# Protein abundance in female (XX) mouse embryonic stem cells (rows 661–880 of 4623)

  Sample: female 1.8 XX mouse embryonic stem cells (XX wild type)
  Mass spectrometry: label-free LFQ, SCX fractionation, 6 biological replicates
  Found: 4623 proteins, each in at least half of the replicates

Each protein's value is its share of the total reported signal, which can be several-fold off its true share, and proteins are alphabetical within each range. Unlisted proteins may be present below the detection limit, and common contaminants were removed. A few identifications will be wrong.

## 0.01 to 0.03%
  Abcf1, ATP-binding cassette sub-family F member 1 [Q6P542]
  Acat2, Acetyl-CoA acetyltransferase, cytosolic [Q8CAY6]
  Acin1, Apoptotic chromatin condensation inducer in the nucleus [Q9JIX8]
  Actl6a, Actin-like protein 6A [Q9Z2N8]
  Actr2, Actin-related protein 2 [P61161]
  Adsl, Adenylosuccinate lyase [P54822]
  Ak1, Adenylate kinase isoenzyme 1 [Q9R0Y5]
  Aldh18a1, Delta-1-pyrroline-5-carboxylate synthase [Q9Z110]
  Alyref, THO complex subunit 4 [O08583]
  Anp32e, Acidic leucine-rich nuclear phosphoprotein 32 family member E [P97822]
  Arcn1, Coatomer subunit delta [Q5XJY5]
  Atox1, Copper transport protein ATOX1 [O08997]
  Atp5me, ATP synthase F(0) complex subunit e, mitochondrial [Q06185]
  Atp5mg, ATP synthase F(0) complex subunit g, mitochondrial [Q9CPQ8]
  Atp5pf, ATP synthase peripheral stalk subunit F6, mitochondrial [P97450]
  Atp6v1b2, V-type proton ATPase subunit B, brain isoform [P62814]
  Atrx, Transcriptional regulator ATRX [Q61687]
  Basp1, Brain acid soluble protein 1 [Q91XV3]
  Birc6, Dual E2 ubiquitin-conjugating enzyme/E3 ubiquitin-protein ligase BIRC6 [O88738]
  Bms1, BMS1 homolog, ribosome assembly protein (Yeast) [Q6PGF5]
  Bop1, Ribosome biogenesis protein BOP1 [P97452]
  Btf3l4, Transcription factor BTF3 homolog 4 [Q9CQH7]
  Bub3, Mitotic checkpoint protein BUB3 [Q9WVA3]
  Calu, Calumenin [O35887]
  Capza1, F-actin-capping protein subunit alpha-1 [P47753]
  Capza2, F-actin-capping protein subunit alpha-2 [P47754]
  Cbx1, Chromobox protein homolog 1 [P83917]
  Cfdp1, Craniofacial development protein 1 [O88271]
  Ciapin1, Anamorsin [Q8WTY4]
  Ckap4, Cytoskeleton-associated protein 4 [Q8BMK4]
  Clic4, Chloride intracellular channel protein 4 [Q9QYB1]
  Clns1a, Methylosome subunit pICln [Q61189]
  Cnot1, CCR4-NOT transcription complex subunit 1 [Q6ZQ08]
  Copb1, Coatomer subunit beta [Q9JIF7]
  Copb2, Coatomer subunit beta' [O55029]
  Cops2, COP9 signalosome complex subunit 2 [P61202]
  Coro1c, Coronin-1C [Q9WUM4]
  Cox4i1, Cytochrome c oxidase subunit 4 isoform 1, mitochondrial [P19783]
  Cstf2, Cleavage stimulation factor subunit 2 [Q8BIQ5]
  Ctnnb1, Catenin beta-1 [Q02248]
  Ctnnd1, Catenin delta-1 [P30999]
  Ctps1, CTP synthase 1 [P70698]
  Cyb5r3, NADH-cytochrome b5 reductase 3 [Q9DCN2]
  Ddost, Dolichyl-diphosphooligosaccharide--protein glycosyltransferase 48 kDa subunit [O54734]
  Ddx27, Probable ATP-dependent RNA helicase DDX27 [Q921N6]
  Ddx42, ATP-dependent RNA helicase DDX42 [Q810A7]
  Dld, Dihydrolipoyl dehydrogenase, mitochondrial [O08749]
  Dnm1l, Dynamin-1-like protein [Q8K1M6]
  Dnmt3l, DNA (cytosine-5)-methyltransferase 3-like [Q9CWR8]
  Dpp3, Dipeptidyl peptidase 3 [Q99KK7]
  Dpysl3, Dihydropyrimidinase-related protein 3 [Q62188]
  Ebna1bp2, Probable rRNA-processing protein EBP2 [Q9D903]
  Eea1, Early endosome antigen 1 [Q8BL66]
  Eif1ax, Eukaryotic translation initiation factor 1A, X-chromosomal [Q8BMJ3]
  Eif3h, Eukaryotic translation initiation factor 3 subunit H [Q91WK2]
  Eif3i, Eukaryotic translation initiation factor 3 subunit I [Q9QZD9]
  Eif3k, Eukaryotic translation initiation factor 3 subunit K [Q9DBZ5]
  Eif4h, Eukaryotic translation initiation factor 4H [Q9WUK2]
  Eloc, Elongin-C [P83940]
  Enah, Protein enabled homolog [Q03173]
  Erp29, Endoplasmic reticulum resident protein 29 [P57759]
  Fam50a, Protein FAM50A [Q9WV03]
  Fkbp1a, Peptidyl-prolyl cis-trans isomerase FKBP1A [P26883]
  Ftsj3, pre-rRNA 2'-O-ribose RNA methyltransferase FTSJ3 [Q9DBE9]
  G6pdx, Glucose-6-phosphate 1-dehydrogenase X [Q00612]
  Gar1, H/ACA ribonucleoprotein complex subunit 1 [Q9CY66]
  Gdf3, Growth/differentiation factor 3 [Q07104]
  Gemin5, Gem-associated protein 5 [Q8BX17]
  Gldc, Glycine dehydrogenase (decarboxylating), mitochondrial [Q91W43]
  Glod4, Glyoxalase domain-containing protein 4 [Q9CPV4]
  Gnb1, Guanine nucleotide-binding protein G(I)/G(S)/G(T) subunit beta-1 [P62874]
  Grpel1, GrpE protein homolog 1, mitochondrial [Q99LP6]
  Gstp2, Glutathione S-transferase P 2 [P46425]
  Hars1, Histidine--tRNA ligase, cytoplasmic [Q61035]
  Hdac1, Histone deacetylase 1 [O09106]
  Hells, Lymphocyte-specific helicase [Q60848]
  Hmga1, High mobility group protein HMG-I/HMG-Y [P17095]
  Hspbap1, HSPB1-associated protein 1 [Q8BK58]
  Ide, Insulin-degrading enzyme [Q9JHR7]
  Idh3a, Isocitrate dehydrogenase [NAD] subunit alpha, mitochondrial [Q9D6R2]
  Impact, Protein IMPACT [O55091]
  Kif11, Kinesin-like protein KIF11 [Q6P9P6]
  Kif2c, Kinesin-like protein KIF2C [Q922S8]
  Kpna6, Importin subunit alpha-7 [O35345]
  Ktn1, Kinectin [Q61595]
  Lasp1, LIM and SH3 domain protein 1 [Q61792]
  Lbr, Delta(14)-sterol reductase LBR [Q3U9G9]
  Ldhb, L-lactate dehydrogenase B chain [P16125]
  Lin28a, Protein lin-28 homolog A [Q8K3Y3]
  Lyar, Cell growth-regulating nucleolar protein [Q08288]
  Map1b, Microtubule-associated protein 1B [P14873]
  Marcksl1, MARCKS-related protein [P28667]
  Mov10, Putative helicase MOV-10 [P23249]
  Mrpl12, Large ribosomal subunit protein bL12m [Q9DB15]
  Mrto4, mRNA turnover protein 4 homolog [Q9D0I8]
  Mta2, Metastasis-associated protein MTA2 [Q9R190]
  Mtap, S-methyl-5'-thioadenosine phosphorylase [Q9CQ65]
  Mtatp8, ATP synthase F(0) complex subunit 8 [P03930]
  Mthfd2, Bifunctional methylenetetrahydrofolate dehydrogenase/cyclohydrolase, mitochondrial [P18155]
  Mtrex, Exosome RNA helicase MTR4 [Q9CZU3]
  Myl12b/Myl9, Myosin regulatory light chain 12B [Q3THE2]
  Naa10, N-alpha-acetyltransferase 10 [Q9QY36]
  Naa50, N-alpha-acetyltransferase 50 [Q6PGB6]
  Napa, Alpha-soluble NSF attachment protein [Q9DB05]
  Nat10, RNA cytidine acetyltransferase [Q8K224]
  Nifk, MKI67 FHA domain-interacting nucleolar phosphoprotein [Q91VE6]
  Nip7, 60S ribosome subunit biogenesis protein NIP7 homolog [Q9CXK8]
  Nit2, Omega-amidase NIT2 [Q9JHW2]
  Nop14, Nucleolar protein 14 [Q8R3N1]
  Nrdc, Nardilysin [Q8BHG1]
  Nudt21, Cleavage and polyadenylation specificity factor subunit 5 [Q9CQF3]
  Nudt5, ADP-sugar pyrophosphatase [Q9JKX6]
  Nufip2, FMR1-interacting protein NUFIP2 [Q5F2E7]
  Nup155, Nuclear pore complex protein Nup155 [Q99P88]
  Nup205, Nucleoporin 205 [A0A0J9YUD5]
  Nup214, Nuclear pore complex protein Nup214 [Q80U93]
  Nup50, Nuclear pore complex protein Nup50 [Q9JIH2]
  Nup98, Nuclear pore complex protein Nup98-Nup96 [Q6PFD9]
  Nutf2, Nuclear transport factor 2 [P61971]
  Nvl, Nuclear valosin-containing protein-like [Q9DBY8]
  Ogdh, 2-oxoglutarate dehydrogenase complex component E1 [Q60597]
  Pak2, Serine/threonine-protein kinase PAK 2 [Q8CIN4]
  Pbdc1, Protein PBDC1 [Q9D0B6]
  Pck2, Phosphoenolpyruvate carboxykinase [GTP], mitochondrial [Q8BH04]
  Pdcd6ip, Programmed cell death 6-interacting protein [Q9WU78]
  Pdha1, Pyruvate dehydrogenase E1 component subunit alpha, somatic form, mitochondrial [P35486]
  Pdlim1, PDZ and LIM domain protein 1 [O70400]
  Pds5a, Sister chromatid cohesion protein PDS5 homolog A [Q6A026]
  Pfdn6, Prefoldin subunit 6 [Q03958]
  Pfkl, ATP-dependent 6-phosphofructokinase, liver type [P12382]
  Pin4, Peptidyl-prolyl cis-trans isomerase NIMA-interacting 4 [Q9CWW6]
  Pitrm1, Presequence protease, mitochondrial [Q8K411]
  Plec, Plectin [Q9QXS1]
  Plin3, Perilipin-3 [Q9DBG5]
  Pls3, Plastin-3 [Q99K51]
  Pnp, Purine nucleoside phosphorylase [P23492]
  Pola1, DNA polymerase alpha catalytic subunit [P33609]
  Polr2a, DNA-directed RNA polymerase II subunit RPB1 [P08775]
  Ppp2r1b, Serine/threonine-protein phosphatase 2A 65 kDa regulatory subunit A beta isoform [Q7TNP2]
  Prkcsh, Glucosidase 2 subunit beta [O08795]
  Prpf4, U4/U6 small nuclear ribonucleoprotein Prp4 [Q9DAW6]
  Psmb2, Proteasome subunit beta type-2 [Q9R1P3]
  Psmb3, Proteasome subunit beta type-3 [Q9R1P1]
  Psmb4, Proteasome subunit beta type-4 [P99026]
  Psmb5, Proteasome subunit beta type-5 [O55234]
  Psmd14, 26S proteasome non-ATPase regulatory subunit 14 [O35593]
  Psmd4, 26S proteasome non-ATPase regulatory subunit 4 [O35226]
  Psmd5, 26S proteasome non-ATPase regulatory subunit 5 [Q8BJY1]
  Ptms, Parathymosin [Q9D0J8]
  Pycard, Apoptosis-associated speck-like protein containing a CARD [Q9EPB4]
  Pycr2, Pyrroline-5-carboxylate reductase 2 [Q922Q4]
  Qars1, Glutamine--tRNA ligase [Q8BML9]
  Qdpr, Dihydropteridine reductase [Q8BVI4]
  Rab11b/Rab11a, Ras-related protein Rab-11B [P46638]
  Raly, RNA-binding protein Raly [Q64012]
  Rap1b, Ras-related protein Rap-1b [Q99JI6]
  Rbm14, RNA-binding protein 14 [Q8C2Q3]
  Rbm25, RNA-binding protein 25 [B2RY56]
  Rbm3, RNA-binding protein 3 [O89086]
  Rbmxl1/Rbmx, RNA binding motif protein, X-linked-like-1 [Q91VM5]
  Rbmxl2 [Q9DAE2]
  Rbpj, Recombining binding protein suppressor of hairless [P31266]
  Rhoa, Transforming protein RhoA [Q9QUI0]
  Rnh1, Ribonuclease inhibitor [Q91VI7]
  Rpa3, Replication protein A 14 kDa subunit [Q9CQ71]
  Rps6ka1, Ribosomal protein S6 kinase alpha-1 [P18653]
  Rrbp1, Ribosome-binding protein 1 [Q99PL5]
  Rrm2, Ribonucleoside-diphosphate reductase subunit M2 [P11157]
  RTRAF, RNA transcription, translation and transport factor protein [Q9CQE8]
  Safb, Scaffold attachment factor B1 [D3YXK2]
  Septin2, Septin-2 [P42208]
  Septin7, Septin-7 [O55131]
  Septin9, Septin-9 [Q80UG5]
  Sfn, 14-3-3 protein sigma [O70456]
  Slc25a13, Electrogenic aspartate/glutamate antiporter SLC25A13, mitochondrial [Q9QXX4]
  Smc3, Structural maintenance of chromosomes protein 3 [Q9CW03]
  Smc4, Structural maintenance of chromosomes protein 4 [Q8CG47]
  Snrnp70, U1 small nuclear ribonucleoprotein 70 kDa [Q62376]
  Snrpa, U1 small nuclear ribonucleoprotein A [Q62189]
  Snrpb, Small nuclear ribonucleoprotein-associated protein B [P27048]
  Snx5, Sorting nexin-5 [Q9D8U8]
  Srcap, Snf2-related CREBBP activator protein [A0A087WQ44]
  Srsf7, Serine/arginine-rich splicing factor 7 [Q8BL97]
  Ssbp1, Single-stranded DNA-binding protein, mitochondrial [Q9CYR0]
  Stmn1, Stathmin [P54227]
  Stoml2, Stomatin-like protein 2, mitochondrial [Q99JB2]
  Sumo2, Small ubiquitin-related modifier 2 [P61957]
  Supt5h, Transcription elongation factor SPT5 [O55201]
  Tcerg1, Transcription elongation regulator 1 [Q8CGF7]
  Thop1, Thimet oligopeptidase [Q8C1A5]
  Thrap3, Thyroid hormone receptor-associated protein 3 [Q569Z6]
  Timm8a1, Mitochondrial import inner membrane translocase subunit Tim8 A [Q9WVA2]
  Tjp2, Tight junction protein 2 [Q9Z0U1]
  Tns3, Tensin-3 [Q5SSZ5]
  Tomm34, Mitochondrial import receptor subunit TOM34 [Q9CYG7]
  Tomm70, Mitochondrial import receptor subunit TOM70 [Q9CZW5]
  Trmt112, Multifunctional methyltransferase subunit TRM112-like protein [Q9DCG9]
  Tuba4a, Tubulin alpha-4A chain [P68368]
  U2surp, U2 snRNP-associated SURP motif-containing protein [Q6NV83]
  Uba6, Ubiquitin-like modifier-activating enzyme 6 [Q8C7R4]
  Ubap2, Ubiquitin-associated protein 2 [Q91VX2]
  Ube2c, Ubiquitin-conjugating enzyme E2 C [Q9D1C1]
  Ube2k, Ubiquitin-conjugating enzyme E2 K [P61087]
  Ube2l3, Ubiquitin-conjugating enzyme E2 L3 [P68037]
  Ube2v2, Ubiquitin-conjugating enzyme E2 variant 2 [Q9D2M8]
  Ubr4, E3 ubiquitin-protein ligase UBR4 [A2AN08]
  Uchl5, Ubiquitin carboxyl-terminal hydrolase isozyme L5 [Q9WUP7]
  Uso1, General vesicular transport factor p115 [Q9Z1Z0]
  Usp10, Ubiquitin carboxyl-terminal hydrolase 10 [P52479]
  Usp48, Ubiquitin carboxyl-terminal hydrolase 48 [Q3V0C5]
  Utp14a, U3 small nucleolar RNA-associated protein 14 homolog A [Q640M1]
  Vapa, Vesicle-associated membrane protein-associated protein A [Q9WV55]
  Vbp1, Prefoldin subunit 3 [P61759]
  Vps35, Vacuolar protein sorting-associated protein 35 [Q9EQH3]
  Wdr12, Ribosome biogenesis protein WDR12 [Q9JJA4]
  Wdr43, WD repeat-containing protein 43 [Q6ZQL4]
  Wdr5, WD repeat-containing protein 5 [P61965]
  Xrcc5, X-ray repair cross-complementing protein 5 [P27641]
  Xrn2, 5'-3' exoribonuclease 2 [Q9DBR1]
  Ywhab, 14-3-3 protein beta/alpha [Q9CQV8]